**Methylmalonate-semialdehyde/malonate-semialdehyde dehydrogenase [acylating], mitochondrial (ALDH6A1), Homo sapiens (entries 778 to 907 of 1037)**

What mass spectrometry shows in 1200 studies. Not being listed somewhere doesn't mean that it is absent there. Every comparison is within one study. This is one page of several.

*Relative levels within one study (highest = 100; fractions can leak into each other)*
* HepG2 cells 100, HuH-6 cells 43, SNU-387 cells 37, Huh7 cells 24, down to HLE cells 4
* MCF7 cells 100, A431 cells 81, NCI-H1975 cells 27, BLM cells 20, down to SK-MEL-147 cells 5
* MIA PaCa-2 cells 100, Panc 10.05 cells 77, SW1990 cells 75, HPAC cells 33, down to PANC-1 cells 9
* LNCaP cells 100, HepG2 cells 47, MCF7 cells 25, Jurkat cells 17, down to A549 cells 3
* HepG2 cells 100, Huh-6 cells 43, SNU-387 cells 36, Huh7 cells 24, down to HLE cells 4
* KURAMOCHI cells 100, OVSAHO cells 87, NIH:OVCAR-3 cells 85, CaOV3 cells 78, down to JHOC-5 cells 25
* fractions of neural stem cells: cytosol 100, whole 84, nucleus 27
* MOLM-16 cells 100, K562 cells 41, NOMO-1 cells 36
* terminal ileum 100, proximal colon 63, distal colon 48
* fractions of HEK293T cells: whole 100, SEC61b-positive ER membrane vesicles 61, microsomes 54
* fractions of MDA-MB-231 cells: motile vesicles 100, blebbisomes 38, small extracellular vesicles 10, large extracellular vesicles 6

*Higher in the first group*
* 6 Gy irradiation (48 h) vs untreated, in PBRM1 knockout cells [human 1BR3-hTERT immortalized fibroblasts]: 2× (n=2)
* 22Rv1 prostate cancer cells vs benign RWPE-1 cells, both in MEM [human 22Rv1 prostate cancer cells vs human RWPE-1 benign prostate epithelial cells]: 4.2× (n=3)
* gefitinib (48 h) vs untreated, both with control siRNA [human A431 epidermoid carcinoma cells]: 1.4× (n=3)
* adipogenic differentiation (14 days) vs undifferentiated [human bone marrow-derived mesenchymal stromal cells expanded in culture]: 3.3× (n=5)
* 100 µM paraquat (24 h) vs untreated [primary human brain microvascular endothelial cells expanded in culture]: 1.6× (n=3)
* TWS119 (7 µmol/L) vs DMSO [chronically stimulated human primary CD8+ T cells expanded in culture]: 2.2× (n=3)
* cortical organoids (IDMA medium) vs undifferentiated iPSCs [10-week cortical organoids differentiated from human induced pluripotent stem cells vs human induced pluripotent stem cells (UCLiOO017-A-1 line)]: 4.5× (n=3)
* cortical organoids (BrainPhys medium) vs undifferentiated iPSCs [10-week cortical organoids differentiated from human induced pluripotent stem cells vs human induced pluripotent stem cells (UCLiOO017-A-1 line)]: 2.7× (n=3)
* Torin vs DMSO [cultured human cells (FamC set)]: 1.5× (n=4)
* Torin vs DMSO [cultured human cells (FamB set)]: 1.5× (n=4)
* STM METTL3 inhibitor vs DMSO [cultured human cells]: 1.3× (n=4)
* LIN28B siRNA vs non-targeting control siRNA [human Daoy medulloblastoma cells]: 1.7× (n=3)
* conversion into adipocyte-like cells vs non-converted fibroblasts [normal human dermal fibroblasts cultured in vitro]: 1.6× (n=6)
* 14 days of differentiation (PBS) vs undifferentiated [human neural stem cells differentiated in culture for 14 days vs human neural stem cells in culture]: 1.9× (n=3)
* 30 days of differentiation vs undifferentiated stem cells [human neocortex-derived neuroepithelial stem cell cultures]: 3× (n=3)
* 60 days of differentiation vs undifferentiated stem cells [human neocortex-derived neuroepithelial stem cell cultures]: 4.7× (n=3)
* 90 days of differentiation vs undifferentiated stem cells [human neocortex-derived neuroepithelial stem cell cultures]: 5.9× (n=3)
* 120 days of differentiation vs undifferentiated stem cells [human neocortex-derived neuroepithelial stem cell cultures]: 6× (n=2)
* rosiglitazone vs solvent control [adipocytes differentiated in culture from stromal vascular fraction cells of human subcutaneous adipose tissue]: 4.4× (n=7)
* embryoid bodies vs iPSCs [embryoid bodies differentiated from human hi12 iPSCs vs human hi12 induced pluripotent stem cells]: 1.6× (n=3)
* embryoid body differentiation vs undifferentiated stem cells [embryoid bodies differentiated from human H9 embryonic stem cells vs human H9 embryonic stem cells]: 1.7× (n=3)
* embryoid body differentiation vs undifferentiated stem cells [embryoid bodies differentiated from human HS980 embryonic stem cells vs human HS980 embryonic stem cells]: 2× (n=3)
* doxycycline-induced EWSR1-FLI1 knockdown vs untreated [human EW-1 Ewing sarcoma cells with doxycycline-inducible EWSR1-FLI1 shRNA]: 2× (n=3)
* doxycycline-induced EWSR1-FLI1 knockdown vs untreated [human EW-7 Ewing sarcoma cells with doxycycline-inducible EWSR1-FLI1 shRNA]: 1.6× (n=3)
* STIL vs FOXJ1-negative epithelium [laser-microdissected epithelial cells from human fallopian tube lesions and high-grade serous carcinoma]: 1.8× (n=8)
* p53 signature vs FOXJ1-negative epithelium [laser-microdissected epithelial cells from human fallopian tube lesions and high-grade serous carcinoma]: 1.7× (n=5)
* YRDC knockdown vs control knockdown, both in high threonine medium [human GSC456 glioblastoma stem cells]: 1.4× (n=4)
* E326K GCase overexpression vs empty vector [human Flp-In T-REx HEK293 cells inducibly expressing V5-FLAG-tagged GCase or empty vector]: 1.6× (n=2)
* MRPS27 knockout vs wild type [human HEK293 cells]: 1.7× (n=4)
* chronic heat stress 39 °C for 4 days vs 37 °C, wild type [human HEK293T cells]: 1.8× (n=3)
* chronic heat stress 39 °C for 4 days vs 37 °C, Hsp90α knockout [human HEK293T cells]: 1.8× (n=3)
* chronic heat stress 39 °C for 4 days vs 37 °C, Hsp90β knockout [human HEK293T cells]: 1.8× (n=3)
* day 11 vs day 7 of culture [human hematopoietic stem cells cultured ex vivo]: 5.1× (n=4)
* day 12 of hepatogenic differentiation vs day 0 undifferentiated [human induced pluripotent stem cells undergoing hepatogenic differentiation]: 5.4× (n=4)
* day 12 of HC3X differentiation vs day 0 undifferentiated [human induced pluripotent stem cells undergoing hepatogenic differentiation]: 11× (n=4)
* day 20 of HC3X differentiation vs day 0 undifferentiated [human induced pluripotent stem cells undergoing hepatogenic differentiation]: 19× (n=4)
* JMJD5 (KDM8) knockout vs wild type [human HepG2 cells]: 1.5× (n=3)
* venetoclax-azacitidine resistant subline vs parental [human HL-60 acute myeloid leukemia cells]: 2.5× (n=4)
* narciclasine (24 h) vs DMSO [human HMC3 microglial cells]: 1.6× (n=3)
* Torin2 (24 h) vs DMSO [human HMC3 microglial cells]: 2.2× (n=3)
* day 7 vs day 0 of differentiation [human imBMEP-A immortalized bone marrow erythroid progenitor cells]: 4.3× (n=8)
* replicative senescent vs proliferative [NP-40-insoluble fraction of human IMR90 lung fibroblasts]: 1.9× (n=4)
* replicative senescent vs proliferative, both ATP-supplemented [NP-40-insoluble fraction of human IMR90 lung fibroblasts]: 2× (n=4)
* replicative senescent vs proliferative [NP-40-soluble fraction of human IMR90 lung fibroblasts]: 1.7× (n=4)
* replicative senescent vs proliferative, both ATP-supplemented [NP-40-soluble fraction of human IMR90 lung fibroblasts]: 1.6× (n=4)
* replicative senescent vs proliferative [total lysate of human IMR90 lung fibroblasts]: 1.6× (n=4)
* DMAG-17 (3 days) vs untreated [proliferative early-passage human IMR90 lung fibroblasts]: 1.9× (n=3)
* serum starvation (0.01% FBS, 1 day) vs complete medium [proliferative early-passage human IMR90 lung fibroblasts]: 3.3× (n=3)
* replicative senescence vs proliferative cells [human IMR90 lung fibroblasts]: 1.6× (n=4)
* replicative senescence vs proliferative [human IMR90 lung fibroblasts]: 1.6× (n=4)
* replicative senescence vs proliferative, both treated with 8 uM Bortezomib for 4 h [human IMR90 lung fibroblasts]: 1.5× (n=4)
* induced hepatocytes vs iPSCs, both control [induced hepatocytes differentiated from human iPSCs in culture vs human induced pluripotent stem cells]: 28× (n=5)
* Ngn2-induced neurons (18 days) vs hiPSCs [human hiPSC-derived Ngn2-induced neurons vs human hiPSCs]: 2.5× (n=2)
* day 1 vs day 0 of neuronal differentiation [H9 human embryonic stem cells differentiating into induced neurons by NGN2 induction]: 1.6× (n=2)
* day 2 vs day 0 of neuronal differentiation [H9 human embryonic stem cells differentiating into induced neurons by NGN2 induction]: 2.8× (n=2)
* day 4 vs day 0 of neuronal differentiation [H9 human embryonic stem cells differentiating into induced neurons by NGN2 induction]: 3.7× (n=2)
* day 6 vs day 0 of neuronal differentiation [H9 human embryonic stem cells differentiating into induced neurons by NGN2 induction]: 3.5× (n=2); this study has 4 more such comparisons
* day 7 of neuronal induction vs undifferentiated iPSCs [human iPSC-derived cells carrying doxycycline-inducible NGN2, cultured feeder-free]: 2.1× (n=3)
* day 14 of neuronal induction vs undifferentiated iPSCs [human iPSC-derived cells carrying doxycycline-inducible NGN2, cultured feeder-free]: 2.6× (n=3)
* day 60 vs day 5 of maturation, wild type [human iPSC-derived cardiomyocytes]: 2× (n=3)
* day 3 of neuronal differentiation vs undifferentiated iPSCs [human KOLF2.1J iPSCs differentiated into neurons in culture]: 2.3× (n=5)
* day 7 of neuronal differentiation vs undifferentiated iPSCs [human KOLF2.1J iPSCs differentiated into neurons in culture]: 2.2× (n=5)
* day 10 of neuronal differentiation vs undifferentiated iPSCs [human KOLF2.1J iPSCs differentiated into neurons in culture]: 2× (n=5)
* day 14 of neuronal differentiation vs undifferentiated iPSCs [human KOLF2.1J iPSCs differentiated into neurons in culture]: 1.6× (n=5); this study has 2 more such comparisons
* day 5 vs day 0 of doxycycline-induced NGN3 differentiation [human NGN3-inducible iPSC-derived neurons (NGN3m line) differentiated in culture]: 1.9× (n=3)
* day 7 of differentiation vs day 0 iPSCs [human Ff-I01 iPSCs differentiated into hepatocyte-like cells in 2D culture]: 1.4× (n=3)
* day 9 of differentiation vs day 0 iPSCs [human Ff-I01 iPSCs differentiated into hepatocyte-like cells in 2D culture]: 2.3× (n=3)
* day 11 of differentiation vs day 0 iPSCs [human Ff-I01 iPSCs differentiated into hepatocyte-like cells in 2D culture]: 5.1× (n=3)
* day 13 of differentiation vs day 0 iPSCs [human Ff-I01 iPSCs differentiated into hepatocyte-like cells in 2D culture]: 14× (n=3); this study has 2 more such comparisons
* apical-out suspension culture vs Matrigel culture, both in differentiation medium for 6 days [human jejunal enteroids derived from adult stem cells]: 3.8× (n=4)
* erdafitinib-resistant vs parental [human JMSU1 bladder cancer cells]: 1.8× (n=3)
* pitavastatin (24 h) vs DMSO, in BRAF-inhibitor resistant cells [human K029A melanoma cells]: 1.7× (n=3)
* PMA vs untreated, in SNORD127-inactivated cells [human K562 cells with SNORD127 gene inactivated]: 2.4× (n=3)
* PMA vs untreated, in SNORD98-inactivated cells [human K562 cells with SNORD98 gene inactivated]: 2.3× (n=4)
* PMA vs untreated, in SNORD91A-inactivated cells [human K562 cells with SNORD91A gene inactivated]: 2.6× (n=4)
* imatinib-resistant ImR vs parental K562, both drug-free [human K562 chronic myeloid leukemia cells and their imatinib-resistant derivative ImR]: 1.4× (n=4)
* imatinib vs untreated in K562 [human K562 chronic myeloid leukemia cells and their imatinib-resistant derivative ImR]: 1.4× (n=4)
* LIN28A overexpression vs empty vector [human K562 cells stably transduced with a lentiviral vector]: 1.4× (n=3)
* differentiation day 1 (24 h) vs proliferating myoblasts (day -1) [immortalized human KM155C25 skeletal muscle satellite cells]: 1.5× (n=3)
* differentiation day 2 (48 h) vs proliferating myoblasts (day -1) [immortalized human KM155C25 skeletal muscle satellite cells]: 1.9× (n=3)
* differentiation day 3 (72 h) vs proliferating myoblasts (day -1) [immortalized human KM155C25 skeletal muscle satellite cells]: 2.2× (n=3)
* differentiation day 4 (96 h) vs proliferating myoblasts (day -1) [immortalized human KM155C25 skeletal muscle satellite cells]: 2.4× (n=3)
* hepatocellular carcinoma vs intrahepatic cholangiocarcinoma on normal liver [fresh-frozen tumour tissue from patients with liver or bile duct cancers]: 3.4× (n=6)
* LNCaP prostate cancer cells vs benign RWPE-1 cells, both in MEM [human LNCaP prostate cancer cells vs human RWPE-1 benign prostate epithelial cells]: 7.1× (n=3)
* 10 nM R1881 vs ethanol vehicle [human LNCaP cells grown in charcoal-stripped serum medium]: 1.8× (n=3)
* compound T (48 h) vs DMSO [human LNCaP cells]: 1.6× (n=3)
* co-culture with neural progenitor cells vs spheroids alone [human MCF-7 breast cancer cells FACS-sorted from 3D spheroids]: 1.6× (n=4)
* STARD7 shRNA knockdown vs control shRNA [human MCF7 breast cancer cells]: 1.5× (n=3)
* long-term estrogen-deprived (LTED) vs parental, both serum-starved and unstimulated [human MCF7 breast cancer cells]: 2.1× (n=3)
* tamoxifen-resistant (TAMR) vs parental, both serum-starved and unstimulated [human MCF7 breast cancer cells]: 1.5× (n=3)
* long-term estrogen-deprived (LTED) cells in their own estrogen-free medium vs parental cells in normal medium [human MCF7 breast cancer cells]: 2.5× (n=3)
* tamoxifen-resistant (TAMR) cells with 4-hydroxytamoxifen vs parental cells in normal medium [human MCF7 breast cancer cells]: 1.8× (n=3)
* long-term estrogen deprivation vs parental regular medium [human MCF7 breast cancer cells]: 3× (n=3)
* CD44 siRNA knockdown vs control [human MDA-MB-231 breast cancer cells]: 1.4× (n=3)
* palbociclib (7 days) vs DMSO, in serum-containing medium [human MDA-MB-231 breast cancer cells]: 1.6× (n=2)
* palbociclib (7 days) vs DMSO, serum-free medium for the last 24 h [human MDA-MB-231 breast cancer cells]: 1.5× (n=3)
* radioresistant vs parental (radiosensitive) [human MDA-MB-231 triple-negative breast cancer cells]: 3.5× (n=3)
* day 2 vs day 0 of adipogenic induction, no inhibitor [human mesenchymal stem cells during induced adipogenic differentiation]: 2.3× (n=3)
* doxycycline-induced EWSR1-FLI1 knockdown vs untreated [human MHH-ES-1 Ewing sarcoma cells with doxycycline-inducible EWSR1-FLI1 shRNA]: 1.8× (n=3)
* crenolanib plus HPI-1 combination vs DMSO control [human MOLM-14 acute myeloid leukemia cells]: 1.3× (n=3)
* doxycycline-induced CDS2 knockout vs DMSO vehicle [human MP41 uveal melanoma cells expressing Cas9 with a doxycycline-inducible CDS2 sgRNA]: 1.3× (n=3)
* neural progenitor cells vs pluripotent stem cells [neural progenitor cells differentiated from human induced pluripotent stem cells vs human induced pluripotent stem cells]: 2.3× (n=6)
* day 21 neural stem cells vs day 0 iPSCs [3D neural stem cell spheroids derived from human SBAD2 iPSCs by neural induction vs human SBAD2 induced pluripotent stem cells]: 5.8× (n=5)
* radioresistant OE33R vs parental radiosensitive OE33P [human OE33 oesophageal adenocarcinoma cells]: 1.8× (n=4)
* doxycycline-induced CDS2 knockout vs DMSO vehicle [human OMM2.5 uveal melanoma cells expressing Cas9 with a doxycycline-inducible CDS2 sgRNA]: 1.4× (n=3)
* PRLX-93936 (500 nM, 10 h) vs DMSO [human PANC-1 pancreatic cancer cells]: 1.9× (n=3)
* RMC-7977 (168 h) vs DMSO [human PANC-1 pancreatic cancer cells]: 2.4× (n=3)
* 500 nM brequinar (7 days) vs DMSO [human PaTu-8902 pancreatic cancer cells]: 2× (n=3)
* 5 uM brequinar (7 days) vs DMSO [human PaTu-8902 pancreatic cancer cells]: 2.1× (n=3)
* 5 uM brequinar (24 h) vs DMSO [human PaTu-8988T pancreatic cancer cells]: 1.5× (n=3)
* compound T (48 h) vs DMSO [human PC3 cells]: 1.7× (n=3)
* prostate cancer (all five grades pooled) vs benign prostatic hyperplasia [prostate tissue from men after radical prostatectomy]: 1.8× (n=5)
* ZNF217 knockout vs wild type [human RC-K8 lymphoma cell clones]: 1.6× (n=4)
* STAU1 knockdown vs control [human RD embryonal rhabdomyosarcoma cells]: 2.8× (n=3)
* doxycycline-induced EWSR1-FLI1 knockdown vs untreated [human RD-ES Ewing sarcoma cells with doxycycline-inducible EWSR1-FLI1 shRNA]: 1.6× (n=3)
* day 3 vs day 0 of neuronal induction, 2D culture [human ReNcell neural stem cells differentiated into neurons]: 3.5× (n=2)
* day 8 vs day 0 of neuronal induction, 2D culture [human ReNcell neural stem cells differentiated into neurons]: 7.2× (n=2)
* day 18 vs day 0 of neuronal induction, 2D culture [human ReNcell neural stem cells differentiated into neurons]: 9× (n=2)
* day 3 vs day 0 of neuronal induction, 3D culture [human ReNcell neural stem cells differentiated into neurons]: 3.5× (n=2); this study has 2 more such comparisons